== TG 15:0_16:0_18:3 ==

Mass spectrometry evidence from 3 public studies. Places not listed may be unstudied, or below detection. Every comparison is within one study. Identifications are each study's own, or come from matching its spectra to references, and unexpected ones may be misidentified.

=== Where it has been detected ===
skeletal muscle (Danio rerio): 1 study
whole body (Haemonchus contortus): 1 study
lung (Mus musculus): 1 study